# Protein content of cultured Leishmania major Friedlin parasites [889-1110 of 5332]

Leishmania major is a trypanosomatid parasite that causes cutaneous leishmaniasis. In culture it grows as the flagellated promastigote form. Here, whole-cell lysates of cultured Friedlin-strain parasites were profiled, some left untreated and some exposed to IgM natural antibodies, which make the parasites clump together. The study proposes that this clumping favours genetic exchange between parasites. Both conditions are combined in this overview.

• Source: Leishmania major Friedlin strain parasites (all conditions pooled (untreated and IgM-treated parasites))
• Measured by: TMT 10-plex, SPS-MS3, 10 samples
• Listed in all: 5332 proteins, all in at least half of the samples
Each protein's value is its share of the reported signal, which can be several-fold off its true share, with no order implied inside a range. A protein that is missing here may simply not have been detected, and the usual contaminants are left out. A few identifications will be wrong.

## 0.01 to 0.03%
• LmjF.01.0050 (carboxylase, putative)
• LmjF.01.0480 (beta eliminating lyase,putative)
• LmjF.01.0490 (long-chain-fatty-acid-CoA ligase, putative)
• LmjF.01.0650 (mitochondrial-processing peptidase subunit beta, putative)
• LmjF.02.0040 (Xaa-Pro aminopeptidase, putative)
• LmjF.02.0360 (casein kinase II, alpha chain, putative)
• LmjF.03.0030 (D-3-phosphoglycerate dehydrogenase-like protein)
• LmjF.03.0520 (hypothetical protein, conserved)
• LmjF.04.0060 (DNA topoisomerase type IB small subunit, putative)
• LmjF.04.0580 (spermidine synthase)
• LmjF.04.0810 (Pescadillo N-terminus/BRCA1 C Terminus (BRCT) domain containing protein, putative)
• LmjF.04.0940 (chaperone protein DnaJ, putative)
• LmjF.05.0060 (major vault protein, putative)
• LmjF.05.0890 (CPSF A subunit region, putative)
• LmjF.05.0970 (3-mercaptopyruvate sulfurtransferase)
• LmjF.05.1030 (hypothetical protein, conserved)
• LmjF.06.0140 (20S proteasome beta 6 subunit, putative)
• LmjF.06.0950 (glucosamine-fructose-6-phosphate aminotransferase, putative)
• LmjF.06.0980 (Leucine Rich Repeat, putative)
• LmjF.06.1180 (Nuclear Dbf2-related kinase)
• LmjF.07.0220 (hypothetical protein, conserved)
• LmjF.07.0270 (acetylornithine deacetylase-like protein)
• LmjF.07.0280 (ubiquitin-protein ligase-like, putative)
• LmjF.07.0570 (Nucleolar protein 54, putative)
• LmjF.07.0600 (electron transfer flavoprotein-ubiquinone oxidoreductase, putative)
• LmjF.07.0720 (hypothetical protein, conserved)
• LmjF.08.1225 (amidinotransferase, putative)
• LmjF.09.0230 (ATP-dependent protease ATPase subunit HslU2)
• LmjF.09.0560 (Histidine phosphatase superfamily (branch 1), putative)
• LmjF.09.0760 (hypothetical protein, conserved)
• LmjF.09.1050 (MSP (Major sperm protein) domain containing protein, putative)
• LmjF.09.1490 (cytochrome b5-like protein, putative)
• LmjF.10.0100 (SRP40, C-terminal domain containing protein, putative)
• LmjF.10.0310 (protein transport protein SEC23, putative)
• LmjF.10.0490 (mitogen-activated protein kinase 3, putative)
• LmjF.10.0850 (nuclear transport factor 2, putative)
• LmjF.10.1080 (Eukaryotic translation initiation factor 4 gamma 5)
• LmjF.10.1160 (Ras-related protein RabX1, putative)
• LmjF.11.0470 (pumillio protein 10, putative)
• LmjF.11.0890 (hypothetical protein, conserved)
• LmjF.11.1030 (hypothetical protein, conserved)
• LmjF.12.0030 (proteasome beta-1 subunit, putative)
• LmjF.12.0280 (ornithine decarboxylase, putative)
• LmjF.13.0670 (mannose-specific lectin, putative)
• LmjF.13.0710 (Putative GTPase activating protein for Arf, putative)
• LmjF.13.1050 (Dpy-30 motif containing protein, putative)
• LmjF.13.1590 (Spindle assembly abnormal 4)
• LmjF.13.1620 (squalene monooxygenase-like protein)
• LmjF.14.0130 (inosine-guanine nucleoside hydrolase, putative)
• LmjF.14.0450 (N-terminal conserved domain of Nudc./CS domain containing protein, putative)
• LmjF.14.1070 (CMGC/DYRK protein kinase, putative)
• LmjF.14.1240 (hypothetical protein, conserved)
• LmjF.15.1320 (Eukaryotic translation initiation factor 4 gamma 2)
• LmjF.15.1340 (hypothetical protein, conserved)
• LmjF.16.0080 (Galactose oxidase, central domain/Domain of unknown function (DUF4110), putative)
• LmjF.16.0460 (60S ribosomal protein L21, putative)
• LmjF.16.0530 (dihydroorotate dehydrogenase (fumarate))
• LmjF.16.0780 (N-terminal region of Chorein, a TM vesicle-mediated sorter, putative)
• LmjF.16.0950 (sucrose-phosphate synthase-like protein)
• LmjF.16.1180 (coatomer delta subunit-like protein)
• LmjF.16.1350 (DNA-directed rna polymerase I largest subunit, putative)
• LmjF.17.0120 (hypothetical protein, conserved)
• LmjF.17.0140 (peptidase T, putative, metallo-peptidase, ClanMH, family M20B)
• LmjF.17.0410 (hypothetical protein, conserved)
• LmjF.17.0640 (VID27 cytoplasmic protein, putative)
• LmjF.18.0090 (alpha glucosidase II subunit, putative)
• LmjF.18.0460 (tubulin-specific chaperone, putative)
• LmjF.18.0470 (paralyzed flagella protein 20)
• LmjF.18.1660 (gamma-glutamylcysteine synthetase, putative)
• LmjF.19.0100 (fibrillarin, putative)
• LmjF.19.0110 (hypothetical protein, conserved)
• LmjF.19.0790 (signal recognition particle protein, putative)
• LmjF.19.0850 (ATG8/AUT7/APG8/PAZ2, putative)
• LmjF.19.1400 (hypothetical protein, conserved)
• LmjF.19.1420 (cysteine peptidase A (CPA))
• LmjF.19.1590 (ATP-dependent zinc metallopeptidase, putative)
• LmjF.20.0270 (Enkuring domain-containig protein)
• LmjF.20.1270 (Domain of unknown function (DUF1935), putative)
• LmjF.20.1290 (nucleosome assembly protein (NAP), putative)
• LmjF.21.0120 (cysteine peptidase, Clan CA, family C2, putative)
• LmjF.21.0180 (CHAT domain containing protein, putative)
• LmjF.21.0550 (dihydrolipoamide acetyltransferase precursorlike protein)
• LmjF.21.0610 (RNA helicase, putative)
• LmjF.21.0820 (Temperature dependent protein affecting M2 dsRNA replication, putative)
• LmjF.21.0840 (metallo-peptidase, Clan MG, Family M24)
• LmjF.21.0845 (hypoxanthine-guanine phosphoribosyltransferase)
• LmjF.21.0850 (xanthine phosphoribosyltransferase)
• LmjF.21.1080 (cdc2-related kinase 1)
• LmjF.21.1290 (vesicle-associated membrane protein, putative)
• LmjF.22.0080 (heat shock protein DNAJ, putative)
• LmjF.22.0210 (Nucleolar protein 168, putative)
• LmjF.22.0650 (guide RNA associated protein, GAP2, putative)
• LmjF.22.1360 (farnesyl pyrophosphate synthase)
• LmjF.23.0370 (cytochrome c oxidase subunit 10, putative)
• LmjF.23.0810 (actin interacting protein-like protein)
• LmjF.23.1000 (hypothetical protein, unknown function)
• LmjF.23.1010 (hypothetical protein, conserved)
• LmjF.23.1460 (GAF domain/TIP41-like family, putative)
• LmjF.23.1640 (Galactose oxidase, central domain containing protein, putative)
• LmjF.24.0160 (hypothetical protein, conserved)
• LmjF.24.0730 (signal recognition particle, putative)
• LmjF.24.1640 (Male sterility protein, putative)
• LmjF.25.0220 (hypothetical protein, conserved)
• LmjF.25.0430 (WD domain, G-beta repeat/Utp13 specific WD40 associated domain containing protein, putative)
• LmjF.25.0620 (RNA polymerase I second largest subunit, putative)
• LmjF.25.0960 (tubulin gamma chain)
• LmjF.25.1000 (hypothetical protein, conserved)
• LmjF.25.1070 (hypothetical protein, conserved)
• LmjF.25.1080 (hypothetical protein, conserved)
• LmjF.25.1540 (mitochondrial RNA binding complex 1 subunit, putative)
• LmjF.25.1660 (hypothetical protein, conserved)
• LmjF.25.2010 (2,4-dihydroxyhept-2-ene-1,7-dioic acid aldolase, putative)
• LmjF.26.0140 (adenine phosphoribosyltransferase)
• LmjF.26.0650 (hypothetical protein, conserved)
• LmjF.26.0940 (chaperone protein DnaJ, putative)
• LmjF.26.0970 (NMD3 family, putative)
• LmjF.26.1180 (hypothetical protein, conserved)
• LmjF.27.0380 (Nuclear pore complex protein 158)
• LmjF.27.0860 (WD domain, G-beta repeat, putative)
• LmjF.27.1110 (guide RNA-binding protein of 21 kDa)
• LmjF.27.1640 (BRO1-like domain/ALIX V-shaped domain binding to HIV, putative)
• LmjF.27.2390 (TPR-repeat protein, putative)
• LmjF.28.0140 (pantothenate kinase subunit, putative)
• LmjF.28.0210 (Histone H2B variant V)
• LmjF.28.0540 (ribosomal protein S26, putative)
• LmjF.28.0825 (RNA binding protein rbp16, putative)
• LmjF.28.0980 (P27 protein, putative)
• LmjF.28.1110 (WD domain, G-beta repeat, putative)
• LmjF.28.1140 (electron-transfer-flavoprotein, alpha polypeptide, putative)
• LmjF.28.1370 (haloacid dehalogenase-like hydrolase, putative)
• LmjF.28.2280 (DNA topoisomerase ii)
• LmjF.28.2820 (heat shock protein 70, putative)
• LmjF.29.0090 (intraflagellar transport protein 27)
• LmjF.29.0280 (D-lactate dehydrogenase-like protein)
• LmjF.29.0350 (hypothetical protein, conserved)
• LmjF.29.1570 (glutamamyl carboxypeptidase, putative)
• LmjF.29.2300 (ubiquitin carboxyl-terminal hydrolase, putative)
• LmjF.29.2440 (35-cyclic nucleotide phosphodiesterase, putative)
• LmjF.29.2500 (vacuolar protein sorting-associated protein 4)
• LmjF.29.2550 (RNA polymerase-associated protein CTR9, putative)
• LmjF.30.0730 (co-chaperone GrpE, putative)
• LmjF.30.0760 (hypothetical protein, conserved)
• LmjF.30.0860 (surface protein amastin, putative)
• LmjF.30.0870 (amastin-like surface protein-like protein)
• LmjF.30.1110 (RNA-binding protein, putative)
• LmjF.30.1710 (small GTP-binding protein Rab28, putative)
• LmjF.30.1760 (microtubule associated protein xmap215)
• LmjF.30.3080 (homoserine kinase)
• LmjF.30.3550 (cytochrome p450-like protein)
• LmjF.30.3690 (Protein of unknown function (DUF3808), putative)
• LmjF.31.0080 (hypothetical protein, conserved)
• LmjF.31.0980 (hypothetical protein, conserved)
• LmjF.31.1070 (biotin/lipoate protein ligase-like protein)
• LmjF.31.1110 (emp24/gp25L/p24 family/GOLD, putative)
• LmjF.31.1395 (zinc finger domain, LSD1 subclass, putative)
• LmjF.31.1800 (amino acid permease)
• LmjF.31.1960 (tryparedoxin 3, putative)
• LmjF.31.2280 (ADP-ribosylation factor, putative)
• LmjF.31.2790 (ADP-ribosylation factor, putative)
• LmjF.31.3160 (serine/threonine-protein kinase NRKB, putative)
• LmjF.32.0230 (dynein light chain, flagellar outer arm, putative)
• LmjF.32.0260 (Serine/threonine-protein kinase NEK16, putative)
• LmjF.32.0270 (hypothetical protein, conserved)
• LmjF.32.0370 (root hair defective 3 GTP-binding protein (RHD3), putative)
• LmjF.32.0460 (prostaglandin f synthase, putative)
• LmjF.32.1070 (small nuclear ribonucleoprotein, putative)
• LmjF.32.1090 (HECT-domain (ubiquitin-transferase), putative)
• LmjF.32.1230 (ADP-ribosylation factor GTPase activating protein 1, putative)
• LmjF.32.1340 (cleavage and polyadenylation specificity factor- like protein)
• LmjF.32.1840 (rab11B GTPase, putative)
• LmjF.32.1980 (Domain of unknown function (DUF4200), putative)
• LmjF.32.2030 (Ras-related protein RAB2B, putative)
• LmjF.32.3040 (protein phosphatase 4, putative)
• LmjF.32.3610 (hypothetical protein, conserved)
• LmjF.33.2350 (Rab-GTPase-TBC domain containing protein, putative)
• LmjF.33.2370 (Nucleoporin NUP59)
• LmjF.33.2460 (Flagellum attachment zone protein 12)
• LmjF.33.2500 (Radial spokehead-like protein, putative)
• LmjF.33.2530 (NUC173 domain containing protein, putative)
• LmjF.33.2570 (metallo-peptidase, Clan MF, Family M17)
• LmjF.33.2630 (dynein intermediate chain, putative)
• LmjF.33.2960 (hypothetical protein, conserved)
• LmjF.33.3070 (Flagellar Member 8)
• LmjF.34.0300 (hypothetical protein, conserved)
• LmjF.34.0440 (ribosomal protein S25)
• LmjF.34.0480 (calcium channel protein, putative)
• LmjF.34.0540 (Gamma-soluble NSF attachment protein (SNAP-gamma) (N-ethylmaleimide-sensitive factor attachment protein, gamma), putative)
• LmjF.34.0650 (proteasome regulatory non-ATPase subunit 11, putative)
• LmjF.34.0680 (flagellar attachment zone protein, putative)
• LmjF.34.2530 (flagellar attachment zone protein, putative)
• LmjF.34.3430 (cleavage and polyadenylation specificity factor, putative)
• LmjF.34.4010 (hypothetical protein, conserved)
• LmjF.34.4510 (quinonoid dihydropteridine reductase)
• LmjF.35.0140 (hypothetical protein, conserved)
• LmjF.35.0700 (vacuolar ATP synthase subunit d, putative)
• LmjF.35.0900 (hypothetical protein, conserved)
• LmjF.35.2150 (short chain dehydrogenase, putative)
• LmjF.35.2550 (Double RNA binding domain protein 9)
• LmjF.35.2980 (chaperone protein DnaJ, putative)
• LmjF.35.3200 (RNA-binding protein, putative)
• LmjF.35.3230 (cystathione gamma lyase, putative)
• LmjF.35.3560 (CRAL/TRIO, N-terminal domain/CRAL/TRIO domain containing protein, putative)
• LmjF.35.4630 (chaperone protein DnaJ, putative)
• LmjF.35.4700 (Kinesin-13 6, putative)
• LmjF.35.5090 (hypothetical protein, conserved)
• LmjF.36.0050 (PUF1, putative)
• LmjF.36.0220 (dolicholphosphate-mannose synthase)
• LmjF.36.0500 (TPR-repeat-containing chaperone protein DNAJ, putative)
• LmjF.36.0730 (zinc finger protein family member, putative)
• LmjF.36.0890 (eukaryotic translation initiation factor 6 (eIF-6), putative)
• LmjF.36.1140 (short chain 3-hydroxyacyl-CoA dehydrogenase, putative)
• LmjF.36.1340 (N-acetyltransferase subunit Nat1, putative)
• LmjF.36.2790 (Flagellar Member 1)
• LmjF.36.3070 (fibrillarin)
• LmjF.36.3570 (signal recognition particle receptor like protein, putative)
• LmjF.36.3950 (hypothetical protein, conserved)
• LmjF.36.5390 (phosphoribosylpyrophosphate synthetase, putative)
• LmjF.36.5460 (L-2-hydroxyglutarate dehydrogenase, mitochondrial, putative)
• LmjF.36.5590 (adenylyl cyclase-associated protein, putative)
• LmjF.36.5920 (kinetoplast DNA-associated protein, putative)
• LmjF.36.6100 (CCR4-NOT transcription complex subunit 10, putative)
• LmjF.36.6890 (Nucleoporin NUP144)